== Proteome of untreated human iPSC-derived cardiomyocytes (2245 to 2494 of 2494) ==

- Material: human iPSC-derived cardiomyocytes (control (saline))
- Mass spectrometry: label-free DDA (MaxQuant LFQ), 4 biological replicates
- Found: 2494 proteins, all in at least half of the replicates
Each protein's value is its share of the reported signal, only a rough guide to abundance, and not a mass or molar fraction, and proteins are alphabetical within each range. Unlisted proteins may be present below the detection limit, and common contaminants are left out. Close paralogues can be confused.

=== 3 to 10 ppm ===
- ABCD1 (ATP-binding cassette sub-family D member 1)
- ABHD12 (Lysophosphatidylserine lipase ABHD12)
- ACSL4 (Long-chain-fatty-acid--CoA ligase 4)
- ADCY5 (Adenylate cyclase type 5)
- AGRN (Agrin)
- AHNAK2 (Protein AHNAK2)
- AIP (AH receptor-interacting protein)
- ALG2 (Alpha-1,3/1,6-mannosyltransferase ALG2)
- ALPK3 (Alpha-protein kinase 3)
- ARFGAP1 (ADP-ribosylation factor GTPase-activating protein 1)
- ARMCX3 (Armadillo repeat-containing X-linked protein 3)
- ASCC1 (Activating signal cointegrator 1 complex subunit 1)
- ATP6V0D1 (V-type proton ATPase subunit d 1)
- BABAM1 (BRISC and BRCA1-A complex member 1)
- BAG1 (BAG family molecular chaperone regulator 1)
- BCKDHB (2-oxoisovalerate dehydrogenase subunit beta, mitochondrial)
- BPNT2 (Golgi-resident adenosine 3',5'-bisphosphate 3'-phosphatase)
- CACNB2/CACNB1/CACNB4 (Voltage-dependent L-type calcium channel subunit beta-2)
- CAMK2B (Calcium/calmodulin-dependent protein kinase type II subunit beta)
- CARS2 (Probable cysteine--tRNA ligase, mitochondrial)
- CCDC93 (Coiled-coil domain-containing protein 93)
- CDK9 (Cyclin-dependent kinase 9)
- CDS2 (Phosphatidate cytidylyltransferase 2)
- CENPV (Centromere protein V)
- CGNL1 (Cingulin-like protein 1)
- CHCHD2/CHCHD2P9 (Coiled-coil-helix-coiled-coil-helix domain-containing protein 2)
- CHKB (Choline/ethanolamine kinase)
- CLGN (Calmegin)
- CMBL (Carboxymethylenebutenolidase homolog)
- COL4A2 (Collagen alpha-2(IV) chain)
- COMMD1 (COMM domain-containing protein 1)
- COMMD4 (COMM domain-containing protein 4)
- COX5A (Cytochrome c oxidase subunit 5A, mitochondrial)
- COX6B1 (Cytochrome c oxidase subunit 6B1)
- CPNE5/CPNE9/CPNE8 (Copine-5)
- CPSF2 (Cleavage and polyadenylation specificity factor subunit 2)
- CSNK1D/CSNK1E (Casein kinase I isoform delta)
- CUL4A (Cullin-4A)
- CWC15 (Spliceosome-associated protein CWC15 homolog)
- DAPK3 (Death-associated protein kinase 3)
- DCLK2 (Serine/threonine-protein kinase DCLK2)
- DCPS (m7GpppX diphosphatase)
- DENR (Density-regulated protein)
- DNAJB1 (DnaJ homolog subfamily B member 1)
- DST (Dystonin)
- EEFSEC (Selenocysteine-specific elongation factor)
- EFHD2 (EF-hand domain-containing protein D2)
- EIPR1 (EARP and GARP complex-interacting protein 1)
- ELP1 (Elongator complex protein 1)
- EML4 (Echinoderm microtubule-associated protein-like 4)
- EPS8L2 (Epidermal growth factor receptor kinase substrate 8-like protein 2)
- EXD2 (Exonuclease 3'-5' domain-containing protein 2)
- EXOC8 (Exocyst complex component 8)
- EXOSC2 (Exosome complex component RRP4)
- EXOSC7 (Exosome complex component RRP42)
- EXOSC9 (Exosome complex component RRP45)
- FAM114A1 (Protein NOXP20)
- FAM114A2 (Protein FAM114A2)
- FAM98A (Protein FAM98A)
- FASTKD2 (FAST kinase domain-containing protein 2, mitochondrial)
- FBXO2 (F-box only protein 2)
- FBXO22 (F-box only protein 22)
- FDFT1 (Squalene synthase)
- FKBP7 (Peptidyl-prolyl cis-trans isomerase FKBP7)
- FLAD1 (FAD synthase)
- FN3KRP (Ketosamine-3-kinase)
- FOXRED1 (FAD-dependent oxidoreductase domain-containing protein 1)
- GALT (Galactose-1-phosphate uridylyltransferase)
- GATAD2B (Transcriptional repressor p66-beta)
- GATD1 (Glutamine amidotransferase-like class 1 domain-containing protein 1)
- GCLC (Glutamate--cysteine ligase catalytic subunit)
- GOLGA2 (Golgin subfamily A member 2)
- GOLIM4 (Golgi integral membrane protein 4)
- GPN1 (GPN-loop GTPase 1)
- GPX8 (Probable glutathione peroxidase 8)
- GSTM1 (Glutathione S-transferase Mu 1)
- GTF2F1 (General transcription factor IIF subunit 1)
- HBS1L (HBS1-like protein)
- HDDC2 (5'-deoxynucleotidase HDDC2)
- HERC4 (Probable E3 ubiquitin-protein ligase HERC4)
- HINT2 (Adenosine 5'-monophosphoramidase HINT2)
- HS2ST1 (Heparan sulfate 2-O-sulfotransferase 1)
- HSPBP1 (Hsp70-binding protein 1)
- HTATSF1 (17S U2 SnRNP complex component HTATSF1)
- IBA57 (Iron-sulfur cluster assembly factor IBA57, mitochondrial)
- IFT27 (Intraflagellar transport protein 27 homolog)
- IK (Protein Red)
- ILKAP (Integrin-linked kinase-associated serine/threonine phosphatase 2C)
- JPT2 (Jupiter microtubule associated homolog 2)
- KDM3B (Lysine-specific demethylase 3B)
- KIFBP (KIF-binding protein)
- LBR (Delta(14)-sterol reductase LBR)
- LGMN (Legumain)
- LIN7C (Protein lin-7 homolog C)
- LPCAT4 (Lysophospholipid acyltransferase LPCAT4)
- LRATD2 (Protein LRATD2)
- LRP1 (Prolow-density lipoprotein receptor-related protein 1)
- LRRC57 (Leucine-rich repeat-containing protein 57)
- LSM1 (U6 snRNA-associated Sm-like protein LSm1)
- LSM8 (U6 snRNA-associated Sm-like protein LSm8)
- MAP1A (Microtubule-associated protein 1A)
- MAP3K7 (Mitogen-activated protein kinase kinase kinase 7)
- MAP7D1 (MAP7 domain-containing protein 1)
- MAPK9 (Mitogen-activated protein kinase 9)
- MEAK7 (MTOR-associated protein MEAK7)
- MFN1 (Mitofusin-1)
- MICAL3 ([F-actin]-monooxygenase MICAL3)
- MIPEP (Mitochondrial intermediate peptidase)
- MMAB (Corrinoid adenosyltransferase MMAB)
- MMP15 (Matrix metalloproteinase-15)
- MMS19 (MMS19 nucleotide excision repair protein homolog)
- MOXD1 (DBH-like monooxygenase protein 1)
- MRPL18 (Large ribosomal subunit protein uL18m)
- MRRF (Ribosome-recycling factor, mitochondrial)
- MRTO4 (mRNA turnover protein 4 homolog)
- MT-CO1 (Cytochrome c oxidase subunit 1)
- MTA2 (Metastasis-associated protein MTA2)
- MTA3 (Metastasis-associated protein MTA3)
- MTIF2 (Translation initiation factor IF-2, mitochondrial)
- MTR (Methionine synthase)
- MTREX (Exosome RNA helicase MTR4)
- MVB12B (Multivesicular body subunit 12B)
- NAXD (ATP-dependent (S)-NAD(P)H-hydrate dehydratase)
- NCKIPSD (NCK-interacting protein with SH3 domain)
- NDRG4 (Protein NDRG4)
- NMD3 (60S ribosomal export protein NMD3)
- NOL9 (Polynucleotide 5'-hydroxyl-kinase NOL9)
- NPNT (Nephronectin)
- NT5DC2 (5'-nucleotidase domain-containing protein 2)
- NUDCD3 (NudC domain-containing protein 3)
- NUFIP2 (FMR1-interacting protein NUFIP2)
- NUP43 (Nucleoporin Nup43)
- NUP88 (Nuclear pore complex protein Nup88)
- OGT (UDP-N-acetylglucosamine--peptide N-acetylglucosaminyltransferase 110 kDa subunit)
- OSBPL8 (Oxysterol-binding protein-related protein 8)
- OSTF1 (Osteoclast-stimulating factor 1)
- OVCA2 (Esterase OVCA2)
- PARS2 (Probable proline--tRNA ligase, mitochondrial)
- PDLIM4 (PDZ and LIM domain protein 4)
- PDPK1/PDPK2P (3-phosphoinositide-dependent protein kinase 1)
- PEF1 (Peflin)
- PES1 (Pescadillo homolog)
- PFDN4 (Prefoldin subunit 4)
- PHLDB2 (Pleckstrin homology-like domain family B member 2)
- PIN4 (Peptidyl-prolyl cis-trans isomerase NIMA-interacting 4)
- PITHD1 (PITH domain-containing protein 1)
- PLBD1 (Phospholipase B-like 1)
- POGLUT3 (Protein O-glucosyltransferase 3)
- PPID (Peptidyl-prolyl cis-trans isomerase D)
- PPP2R5C (Serine/threonine-protein phosphatase 2A 56 kDa regulatory subunit gamma isoform)
- PRKCI (Protein kinase C iota type)
- PRP4K (Serine/threonine-protein kinase PRP4 homolog)
- PTDSS1 (Phosphatidylserine synthase 1)
- PTGR2 (Prostaglandin reductase 2)
- PTK2 (Focal adhesion kinase 1)
- PTPRD (Receptor-type tyrosine-protein phosphatase delta)
- PXDN (Peroxidasin homolog)
- PYROXD2 (Pyridine nucleotide-disulfide oxidoreductase domain-containing protein 2)
- RAB12 (Ras-related protein Rab-12)
- RAB4A (Ras-related protein Rab-4A)
- RAB6B (Ras-related protein Rab-6B)
- RABGAP1L (Rab GTPase-activating protein 1-like)
- RAF1 (RAF proto-oncogene serine/threonine-protein kinase)
- RAVER1 (Ribonucleoprotein PTB-binding 1)
- RCSD1 (CapZ-interacting protein)
- ROCK1 (Rho-associated protein kinase 1)
- RRP9 (U3 small nucleolar RNA-interacting protein 2)
- RRS1 (Ribosome biogenesis regulatory protein homolog)
- SCAMP2 (Secretory carrier-associated membrane protein 2)
- SDR39U1 (Epimerase family protein SDR39U1)
- SEC63 (Translocation protein SEC63 homolog)
- SF3A2 (Splicing factor 3A subunit 2)
- SGTA (Small glutamine-rich tetratricopeptide repeat-containing protein alpha)
- SLC12A7 (Solute carrier family 12 member 7)
- SLC2A4 (Solute carrier family 2, facilitated glucose transporter member 4)
- SLC44A2 (Choline transporter-like protein 2)
- SMCHD1 (Structural maintenance of chromosomes flexible hinge domain-containing protein 1)
- SON (Protein SON)
- SPAG9 (C-Jun-amino-terminal kinase-interacting protein 4)
- SPNS1 (Protein spinster homolog 1)
- STAT5B (Signal transducer and activator of transcription 5B)
- STOM (Stomatin)
- STUB1 (E3 ubiquitin-protein ligase CHIP)
- STX18 (Syntaxin-18)
- STX5 (Syntaxin-5)
- STX8 (Syntaxin-8)
- SULT1A1 (Sulfotransferase 1A1)
- SUN1 (SUN domain-containing protein 1)
- SUN2 (SUN domain-containing protein 2)
- SURF1 (Surfeit locus protein 1)
- SYNPO2 (Synaptopodin-2)
- TBCEL (Tubulin-specific chaperone cofactor E-like protein)
- TBL2 (Transducin beta-like protein 2)
- TBRG4 (FAST kinase domain-containing protein 4)
- TCEA1 (Transcription elongation factor A protein 1)
- TMCO1 (Calcium load-activated calcium channel)
- TMED5 (Transmembrane emp24 domain-containing protein 5)
- TMEM126A (Transmembrane protein 126A)
- TMEM201 (Transmembrane protein 201)
- TMEM70 (Transmembrane protein 70, mitochondrial)
- TP53RK (EKC/KEOPS complex subunit TP53RK)
- TSC22D4 (TSC22 domain family protein 4)
- TXNDC12 (Thioredoxin domain-containing protein 12)
- UBE2O ((E3-independent) E2 ubiquitin-conjugating enzyme)
- UBE3C (Ubiquitin-protein ligase E3C)
- UBR1 (E3 ubiquitin-protein ligase UBR1)
- UFSP2 (Ufm1-specific protease 2)
- VAMP7 (Vesicle-associated membrane protein 7)
- VPS52 (Vacuolar protein sorting-associated protein 52 homolog)
- XPO4 (Exportin-4)
- YIPF3 (Protein YIPF3)
- ZC3H15 (Zinc finger CCCH domain-containing protein 15)
- ZNG1B/ZNG1F/ZNG1C/… (Zinc-regulated GTPase metalloprotein activator 1B)
- ZW10 (Centromere/kinetochore protein zw10 homolog)

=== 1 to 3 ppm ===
- ADD2 (Beta-adducin)
- AKR1C1 (Aldo-keto reductase family 1 member C1)
- ARIH2 (E3 ubiquitin-protein ligase ARIH2)
- ARMC6 (Armadillo repeat-containing protein 6)
- BOLA3 (BolA-like protein 3)
- CDC34 (Ubiquitin-conjugating enzyme E2 R1)
- CDC73 (Parafibromin)
- CHAMP1 (Chromosome alignment-maintaining phosphoprotein 1)
- CRTAP (Cartilage-associated protein)
- DDX28 (Probable ATP-dependent RNA helicase DDX28)
- DNAAF5 (Dynein axonemal assembly factor 5)
- IGFBP3 (Insulin-like growth factor-binding protein 3)
- INF2 (Inverted formin-2)
- MBD3 (Methyl-CpG-binding domain protein 3)
- MCU (Calcium uniporter protein, mitochondrial)
- MTMR6 (Phosphatidylinositol-3,5-bisphosphate 3-phosphatase MTMR6)
- MTMR9 (Myotubularin-related protein 9)
- NPC1 (NPC intracellular cholesterol transporter 1)
- PCM1 (Pericentriolar material 1 protein)
- PPP1R10 (Serine/threonine-protein phosphatase 1 regulatory subunit 10)
- RAB27A (Ras-related protein Rab-27A)
- RNF207 (RING finger protein 207)
- RNF214 (RING finger protein 214)
- RPF2 (Ribosome production factor 2 homolog)
- RRP12 (RRP12-like protein)
- SCAF8/SCAF4 (SR-related and CTD-associated factor 8)
- SCLY (Selenocysteine lyase)
- SCRN3 (Secernin-3)
- SLAIN2 (SLAIN motif-containing protein 2)
- SMARCB1 (SWI/SNF-related matrix-associated actin-dependent regulator of chromatin subfamily B member 1)
- SNX24 (Sorting nexin-24)
- THUMPD3 (tRNA (guanine(6)-N(2))-methyltransferase THUMP3)
- TNKS1BP1 (182 kDa tankyrase-1-binding protein)
- TNS1 (Tensin-1)
- VPS37A (Vacuolar protein sorting-associated protein 37A)
- ZPR1 (Zinc finger protein ZPR1)